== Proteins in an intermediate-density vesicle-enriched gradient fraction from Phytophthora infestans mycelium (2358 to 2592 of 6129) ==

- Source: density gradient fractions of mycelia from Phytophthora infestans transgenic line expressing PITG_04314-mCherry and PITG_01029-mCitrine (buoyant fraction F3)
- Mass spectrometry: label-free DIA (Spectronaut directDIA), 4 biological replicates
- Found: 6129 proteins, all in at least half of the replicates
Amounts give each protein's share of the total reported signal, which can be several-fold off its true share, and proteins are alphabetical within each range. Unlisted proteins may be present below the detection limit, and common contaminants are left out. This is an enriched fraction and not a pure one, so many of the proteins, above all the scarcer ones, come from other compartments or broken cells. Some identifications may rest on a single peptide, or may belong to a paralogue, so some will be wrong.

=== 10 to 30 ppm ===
conserved hypothetical protein (PITG_00065) [transcript=PITG_00065-t26_1]; conserved hypothetical protein (PITG_00155) [transcript=PITG_00155-t26_1]; conserved hypothetical protein (PITG_00205) [transcript=PITG_00205-t26_1]; tryptophan synthase, putative (PITG_00221) [transcript=PITG_00221-t26_1]; cyclin-H, putative (PITG_00236) [transcript=PITG_00236-t26_1]; conserved hypothetical protein (PITG_00257) [transcript=PITG_00257-t26_1]; phospholipase D, Pi-PXTM-PLD (PITG_00284) [transcript=PITG_00284-t26_1]; calcium-dependent protein kinase, putative (PITG_00416) [transcript=PITG_00416-t26_1]; fat-free family protein (PITG_00495) [transcript=PITG_00495-t26_1]; conserved hypothetical protein (PITG_00629) [transcript=PITG_00629-t26_1]; acetyl-coenzyme A synthetase (PITG_00719) [transcript=PITG_00719-t26_1]; conserved hypothetical protein (PITG_00734) [transcript=PITG_00734-t26_1]; conserved hypothetical protein (PITG_00857) [transcript=PITG_00857-t26_1].
2OG-Fe(II) oxygenase superfamily protein (PITG_00871) [transcript=PITG_00871-t26_1]; conserved hypothetical protein (PITG_00978) [transcript=PITG_00978-t26_1]; conserved hypothetical protein (PITG_01119) [transcript=PITG_01119-t26_1]; aspartate aminotransferase, putative (PITG_01195) [transcript=PITG_01195-t26_1]; ribosome biogenesis protein NSA2 (PITG_01207) [transcript=PITG_01207-t26_1]; pre-mRNA-splicing factor prp46, putative (PITG_01479) [transcript=PITG_01479-t26_1]; CBL-interacting serine/threonine-protein kinase, putative (PITG_01480) [transcript=PITG_01480-t26_1]; conserved hypothetical protein (PITG_01557) [transcript=PITG_01557-t26_1]; nardilysin, putative (PITG_01569) [transcript=PITG_01569-t26_1]; carbon catabolite repressor protein, putative (PITG_01614) [transcript=PITG_01614-t26_1]; ribosome biogenesis ATPase RIX7 (PITG_01725) [transcript=PITG_01725-t26_1]; presenilin-like protein (PITG_01777) [transcript=PITG_01777-t26_1]; 4-coumarate-CoA ligase, putative (PITG_01839) [transcript=PITG_01839-t26_1].
serine/threonine-protein phosphatase, putative (PITG_01953) [transcript=PITG_01953-t26_1]; conserved hypothetical protein (PITG_01966) [transcript=PITG_01966-t26_1]; conserved hypothetical protein (PITG_01992) [transcript=PITG_01992-t26_1]; enhancer of mRNA-decapping protein, putative (PITG_02002) [transcript=PITG_02002-t26_1]; conserved hypothetical protein (PITG_02010) [transcript=PITG_02010-t26_1]; conserved hypothetical protein (PITG_02230) [transcript=PITG_02230-t26_1]; conserved hypothetical protein (PITG_02238) [transcript=PITG_02238-t26_1]; conserved hypothetical protein (PITG_02349) [transcript=PITG_02349-t26_1]; conserved hypothetical protein (PITG_02371) [transcript=PITG_02371-t26_1]; conserved hypothetical protein (PITG_02491) [transcript=PITG_02491-t26_1]; iron sulfur cluster assembly protein 1, mitochondrial precursor (PITG_02498) [transcript=PITG_02498-t26_1]; conserved hypothetical protein (PITG_02524) [transcript=PITG_02524-t26_1]; protein kinase, putative (PITG_02529) [transcript=PITG_02529-t26_1].
exosome complex exonuclease RRP6-like protein (PITG_02564) [transcript=PITG_02564-t26_1]; conserved hypothetical protein (PITG_02588) [transcript=PITG_02588-t26_1]; conserved hypothetical protein (PITG_02663) [transcript=PITG_02663-t26_1]; conserved hypothetical protein (PITG_02731) [transcript=PITG_02731-t26_1]; conserved hypothetical protein (PITG_02734) [transcript=PITG_02734-t26_1]; casein kinase II subunit beta (PITG_02745) [transcript=PITG_02745-t26_1]; GPN-loop GTPase, putative (PITG_03169) [transcript=PITG_03169-t26_1]; conserved hypothetical protein (PITG_03179) [transcript=PITG_03179-t26_1]; conserved hypothetical protein (PITG_03263) [transcript=PITG_03263-t26_1]; PITG_03292 [transcript=PITG_03292-t26_1]; DEAD/DEAH box RNA helicase, putative (PITG_03304) [transcript=PITG_03304-t26_1]; RNA polymerase-associated protein CTR9 (PITG_03348) [transcript=PITG_03348-t26_1]; serine protease family S10, putative (PITG_03409) [transcript=PITG_03409-t26_1].
conserved hypothetical protein (PITG_03454) [transcript=PITG_03454-t26_1]; COP9 signalosome complex subunit, putative (PITG_03459) [transcript=PITG_03459-t26_1]; conserved hypothetical protein (PITG_03560) [transcript=PITG_03560-t26_1]; alanyl-tRNA synthetase domain-containing protein 1, putative (PITG_03597) [transcript=PITG_03597-t26_1]; flap endonuclease 1 (PITG_03624) [transcript=PITG_03624-t26_1]; conserved hypothetical protein (PITG_03789) [transcript=PITG_03789-t26_1]; eukaryotic initiation factor 4E, putative (PITG_03799) [transcript=PITG_03799-t26_1]; conserved hypothetical protein (PITG_03821) [transcript=PITG_03821-t26_1]; histone H2A type 1 (PITG_03882) [transcript=PITG_03882-t26_1]; conserved hypothetical protein (PITG_03899) [transcript=PITG_03899-t26_1]; sulfhydryl oxidase, putative (PITG_03910) [transcript=PITG_03910-t26_1]; ribokinase, putative (PITG_03919) [transcript=PITG_03919-t26_1]; U3 small nucleolar RNA-associated protein, putative (PITG_03955) [transcript=PITG_03955-t26_1].
NPP1-like protein (PITG_04248) [transcript=PITG_04248-t26_1]; ubiquitin-conjugating enzyme E2, putative (PITG_04425) [transcript=PITG_04425-t26_1]; conserved hypothetical protein (PITG_04564) [transcript=PITG_04564-t26_1]; myosin-like protein (PITG_04627) [transcript=PITG_04627-t26_1]; conserved hypothetical protein (PITG_04712) [transcript=PITG_04712-t26_1]; trafficking protein particle complex subunit 2-like protein (PITG_04719) [transcript=PITG_04719-t26_1]; arginase (PITG_04851) [transcript=PITG_04851-t26_1]; xaa-Pro aminopeptidase, putative (PITG_04875) [transcript=PITG_04875-t26_1]; L-threonine 3-dehydrogenase, putative (PITG_05140) [transcript=PITG_05140-t26_1]; conserved hypothetical protein (PITG_05324) [transcript=PITG_05324-t26_1]; branchpoint-bridging protein, putative (PITG_05366) [transcript=PITG_05366-t26_1]; conserved hypothetical protein (PITG_05409) [transcript=PITG_05409-t26_1]; conserved hypothetical protein (PITG_05450) [transcript=PITG_05450-t26_1].
ubiquitin-activating enzyme (E1), putative (PITG_05479) [transcript=PITG_05479-t26_1]; conserved hypothetical protein (PITG_05500) [transcript=PITG_05500-t26_1]; protein kinase, putative (PITG_05587) [transcript=PITG_05587-t26_1]; conserved hypothetical protein (PITG_05632) [transcript=PITG_05632-t26_1]; conserved hypothetical protein (PITG_05854) [transcript=PITG_05854-t26_1]; DEAD/DEAH box RNA helicase, putative (PITG_05935) [transcript=PITG_05935-t26_1]; conserved hypothetical protein (PITG_05953) [transcript=PITG_05953-t26_1]; conserved hypothetical protein (PITG_06119) [transcript=PITG_06119-t26_1]; conserved hypothetical protein (PITG_06184) [transcript=PITG_06184-t26_1]; ADP-ribosylation factor 2 (PITG_06185) [transcript=PITG_06185-t26_1]; conserved hypothetical protein (PITG_06256) [transcript=PITG_06256-t26_1]; conserved hypothetical protein (PITG_06257) [transcript=PITG_06257-t26_1]; myosin-like protein (PITG_06369) [transcript=PITG_06369-t26_1].
HECT E3 ubiquitin ligase, putative (PITG_06429) [transcript=PITG_06429-t26_1]; conserved hypothetical protein (PITG_06460) [transcript=PITG_06460-t26_1]; cytochrome P450, putative (PITG_06557) [transcript=PITG_06557-t26_1]; conserved hypothetical protein (PITG_06602) [transcript=PITG_06602-t26_1]; inactive ubiquitin carboxyl-terminal hydrolase, putative (PITG_06817) [transcript=PITG_06817-t26_1]; conserved hypothetical protein (PITG_06895) [transcript=PITG_06895-t26_1]; conserved hypothetical protein (PITG_06921) [transcript=PITG_06921-t26_1]; conserved hypothetical protein (PITG_06943) [transcript=PITG_06943-t26_1]; DEAD/DEAH box RNA helicase, putative (PITG_06981) [transcript=PITG_06981-t26_1]; protein kinase, putative (PITG_07191) [transcript=PITG_07191-t26_1]; protein kinase (PITG_07210) [transcript=PITG_07210-t26_1]; glutamate synthase, putative (PITG_07380) [transcript=PITG_07380-t26_1]; folate-Biopterin Transporter (FBT) family (PITG_07562) [transcript=PITG_07562-t26_1].
secreted RxLR effector peptide protein, putative (PITG_07569) [transcript=PITG_07569-t26_1]; sugar transporter, putative (PITG_07710) [transcript=PITG_07710-t26_1]; DEAD/DEAH box RNA helicase, putative (PITG_07744) [transcript=PITG_07744-t26_1]; ATP-dependent RNA helicase, putative (PITG_07821) [transcript=PITG_07821-t26_1]; conserved hypothetical protein (PITG_07827) [transcript=PITG_07827-t26_1]; conserved hypothetical protein (PITG_07868) [transcript=PITG_07868-t26_1]; 26S proteasome non-ATPase regulatory subunit 6 (PITG_07887) [transcript=PITG_07887-t26_1]; sulfatase-like protein (PITG_07896) [transcript=PITG_07896-t26_1]; threonine dehydratase, putative (PITG_08022) [transcript=PITG_08022-t26_1]; conserved hypothetical protein (PITG_08048) [transcript=PITG_08048-t26_1]; conserved hypothetical protein (PITG_08136) [transcript=PITG_08136-t26_1]; conserved hypothetical protein (PITG_08139) [transcript=PITG_08139-t26_1]; DNA-directed RNA polymerase III subunit 127.6 kDa polypeptide (PITG_08173) [transcript=PITG_08173-t26_1].
ubiquitin-conjugating enzyme E2, putative (PITG_08328) [transcript=PITG_08328-t26_1]; parafibromin-like protein (PITG_08366) [transcript=PITG_08366-t26_1]; conserved hypothetical protein (PITG_08393) [transcript=PITG_08393-t26_1]; glycoprotein-N-acetylgalactosamine 3-beta-galactosyltransferase, putative (PITG_08426) [transcript=PITG_08426-t26_1]; conserved hypothetical protein (PITG_08454) [transcript=PITG_08454-t26_1]; conserved hypothetical protein (PITG_08594) [transcript=PITG_08594-t26_1]; conserved hypothetical protein (PITG_08607) [transcript=PITG_08607-t26_1]; mannitol dehydrogenase, putative (PITG_08845) [transcript=PITG_08845-t26_1]; conserved hypothetical protein (PITG_08874) [transcript=PITG_08874-t26_1]; protein kinase, putative (PITG_08984) [transcript=PITG_08984-t26_1]; conserved hypothetical protein (PITG_08992) [transcript=PITG_08992-t26_1]; conserved hypothetical protein (PITG_09251) [transcript=PITG_09251-t26_1]; aquaporin, putative (PITG_09384) [transcript=PITG_09384-t26_1].
vacuolar protein sorting-associated protein 41 (PITG_09564) [transcript=PITG_09564-t26_1]; conserved hypothetical protein (PITG_09604) [transcript=PITG_09604-t26_1]; conserved hypothetical protein (PITG_09998) [transcript=PITG_09998-t26_1]; glutamate-rich WD repeat-containing protein (PITG_10015) [transcript=PITG_10015-t26_1]; conserved hypothetical protein (PITG_10051) [transcript=PITG_10051-t26_1]; conserved hypothetical protein (PITG_10081) [transcript=PITG_10081-t26_1]; glucan 1,3-beta-glucosidase, putative (PITG_10218) [transcript=PITG_10218-t26_1]; peroxisomal acyl-coenzyme A oxidase, putative (PITG_10443) [transcript=PITG_10443-t26_1]; protein kinase, putative (PITG_10450) [transcript=PITG_10450-t26_1]; conserved hypothetical protein (PITG_10451) [transcript=PITG_10451-t26_1]; conserved hypothetical protein (PITG_10481) [transcript=PITG_10481-t26_1]; secreted RxLR effector peptide protein, putative (PITG_10654) [transcript=PITG_10654-t26_1]; ribosomal RNA processing protein 1 (PITG_10725) [transcript=PITG_10725-t26_1].
conserved hypothetical protein (PITG_11011) [transcript=PITG_11011-t26_1]; conserved hypothetical protein (PITG_11023) [transcript=PITG_11023-t26_1]; nucleolar complex protein 4 (PITG_11124) [transcript=PITG_11124-t26_1]; conserved hypothetical protein (PITG_11176) [transcript=PITG_11176-t26_1]; pantothenate kinase, putative (PITG_11733) [transcript=PITG_11733-t26_1]; conserved hypothetical protein (PITG_11736) [transcript=PITG_11736-t26_1]; digestive organ expansion factor (PITG_11796) [transcript=PITG_11796-t26_1]; conserved hypothetical protein (PITG_11882) [transcript=PITG_11882-t26_1]; cysteine protease family C01A, putative (PITG_12041) [transcript=PITG_12041-t26_1]; N-terminal kinase-like protein (PITG_12105) [transcript=PITG_12105-t26_1]; conserved hypothetical protein (PITG_12148) [transcript=PITG_12148-t26_1]; Mitochondrial Carrier (MC) Family (PITG_12167) [transcript=PITG_12167-t26_1]; conserved hypothetical protein (PITG_12191) [transcript=PITG_12191-t26_1].
hypothetical protein (PITG_12533) [transcript=PITG_12533-t26_1]; gephyrin-like protein (PITG_12540) [transcript=PITG_12540-t26_1]; Crinkler (CRN) family protein (PITG_12626) [transcript=PITG_12626-t26_1]; conserved hypothetical protein (PITG_12746) [transcript=PITG_12746-t26_1]; GTP-binding protein Parf (PITG_12825) [transcript=PITG_12825-t26_1]; UDP-N-acetylglucosamine transferase subunit ALG14 (PITG_12836) [transcript=PITG_12836-t26_1]; conserved hypothetical protein (PITG_12871) [transcript=PITG_12871-t26_1]; conserved hypothetical protein (PITG_12931) [transcript=PITG_12931-t26_1]; conserved hypothetical protein (PITG_12939) [transcript=PITG_12939-t26_1]; conserved hypothetical protein (PITG_12960) [transcript=PITG_12960-t26_1]; glucose transporter, putative (PITG_13004) [transcript=PITG_13004-t26_1]; RNA polymerase-associated protein RTF1 (PITG_13041) [transcript=PITG_13041-t26_1]; zinc transporter, putative (PITG_13202) [transcript=PITG_13202-t26_1].
Cytochrome Oxidase Biogenesis (Oxa1) Family (PITG_13344) [transcript=PITG_13344-t26_1]; RNA-binding protein, putative (PITG_13393) [transcript=PITG_13393-t26_1]; metalloprotease family M16C, putative (PITG_13437) [transcript=PITG_13437-t26_1]; conserved hypothetical protein (PITG_13492) [transcript=PITG_13492-t26_1]; WD repeat protein pop3 (PITG_13618) [transcript=PITG_13618-t26_1]; conserved hypothetical protein (PITG_13625) [transcript=PITG_13625-t26_1]; conserved hypothetical protein (PITG_13716) [transcript=PITG_13716-t26_1]; choline/Carnitine O-acyltransferase, putative (PITG_13753) [transcript=PITG_13753-t26_1]; conserved hypothetical protein (PITG_13758) [transcript=PITG_13758-t26_1]; conserved hypothetical protein (PITG_13919) [transcript=PITG_13919-t26_1]; U6 snRNA-associated Sm-like protein LSm6, putative (PITG_13972) [transcript=PITG_13972-t26_1]; conserved hypothetical protein (PITG_14000) [transcript=PITG_14000-t26_1]; conserved hypothetical protein (PITG_14131) [transcript=PITG_14131-t26_1].
dimeric dihydrodiol dehydrogenase, putative (PITG_14357) [transcript=PITG_14357-t26_1]; proliferating cell nuclear antigen (PITG_14397) [transcript=PITG_14397-t26_1]; conserved hypothetical protein (PITG_14597) [transcript=PITG_14597-t26_1]; conserved hypothetical protein (PITG_14610) [transcript=PITG_14610-t26_1]; chaperone clpB (PITG_15150) [transcript=PITG_15150-t26_1]; phosphatidylinositol kinase (PIK-L1) (PITG_15408) [transcript=PITG_15408-t26_1]; conserved hypothetical protein (PITG_15519) [transcript=PITG_15519-t26_1]; Mitochondrial Carrier (MC) Family (PITG_15571) [transcript=PITG_15571-t26_1]; protein MYG1 (PITG_15739) [transcript=PITG_15739-t26_1]; polyadenylate-binding protein 2 (PITG_15784) [transcript=PITG_15784-t26_1]; transmembrane protein, putative (PITG_15815) [transcript=PITG_15815-t26_1]; RXLR effector family protein, putative (PITG_16245) [transcript=PITG_16245-t26_1]; secreted RxLR effector peptide protein, putative (PITG_16294) [transcript=PITG_16294-t26_1].
ATP-dependent hsl protease ATP-binding subunit hslU, putative (PITG_16333) [transcript=PITG_16333-t26_1]; conserved hypothetical protein (PITG_16346) [transcript=PITG_16346-t26_1]; conserved hypothetical protein (PITG_16385) [transcript=PITG_16385-t26_1]; putative alpha mannosyltransferase (PITG_16479) [transcript=PITG_16479-t26_1]; cytochrome P450, putative (PITG_16500) [transcript=PITG_16500-t26_1]; conserved hypothetical protein (PITG_16660) [transcript=PITG_16660-t26_1]; conserved hypothetical protein (PITG_16833) [transcript=PITG_16833-t26_1]; conserved hypothetical protein (PITG_17030) [transcript=PITG_17030-t26_1]; conserved hypothetical protein (PITG_17258) [transcript=PITG_17258-t26_1]; conserved hypothetical protein (PITG_17272) [transcript=PITG_17272-t26_1]; deoxyuridine 5'-triphosphate nucleotidohydrolase (PITG_17289) [transcript=PITG_17289-t26_1]; charged multivesicular body protein 2a (PITG_17335) [transcript=PITG_17335-t26_1]; Rab11 family GTPase, putative (PITG_17461) [transcript=PITG_17461-t26_1].
conserved hypothetical protein (PITG_17568) [transcript=PITG_17568-t26_1]; conserved hypothetical protein (PITG_17709) [transcript=PITG_17709-t26_1]; charged multivesicular body protein 1b-2 (PITG_17710) [transcript=PITG_17710-t26_1]; hypothetical protein (PITG_17785) [transcript=PITG_17785-t26_1]; phospholipid hydroperoxide glutathione peroxidase, putative (PITG_17834) [transcript=PITG_17834-t26_1]; cyclin-Y-like protein (PITG_18129) [transcript=PITG_18129-t26_1]; conserved hypothetical protein (PITG_18246) [transcript=PITG_18246-t26_1]; oxidoreductase family, putative (PITG_18299) [transcript=PITG_18299-t26_1]; conserved hypothetical protein (PITG_18416) [transcript=PITG_18416-t26_1]; conserved hypothetical protein (PITG_18498) [transcript=PITG_18498-t26_1]; Crinkler (CRN) family protein (PITG_18554) [transcript=PITG_18554-t26_1]; avrblb2 family secreted RxLR effector peptide, putative (PITG_18683) [transcript=PITG_18683-t26_1]; conserved hypothetical protein (PITG_18786) [transcript=PITG_18786-t26_1].
conserved hypothetical protein (PITG_18798) [transcript=PITG_18798-t26_1]; DNA repair protein, putative (PITG_18962) [transcript=PITG_18962-t26_1]; conserved hypothetical protein (PITG_19004) [transcript=PITG_19004-t26_1]; ATP-binding Cassette (ABC) Superfamily (PITG_19441) [transcript=PITG_19441-t26_1]; phosphatidylserine decarboxylase, putative (PITG_19547) [transcript=PITG_19547-t26_1]; hypothetical protein (PITG_19672) [transcript=PITG_19672-t26_1]; conserved hypothetical protein (PITG_19860) [transcript=PITG_19860-t26_1]; GMP synthase (PITG_19993) [transcript=PITG_19993-t26_1]; Drug/Metabolite Transporter (DMT) Superfamily (PITG_20146) [transcript=PITG_20146-t26_1]; conserved hypothetical protein (PITG_20152) [transcript=PITG_20152-t26_1]; eukaryotic initiation factor 4E, putative (PITG_21661) [transcript=PITG_21661-t26_1]; conserved hypothetical protein (PITG_22508) [transcript=PITG_22508-t26_1]; croquemort-like mating protein, putative (PITG_22562) [transcript=PITG_22562-t26_1].
histone deacetylase, putative (PITG_23160) [transcript=PITG_23160-t26_1].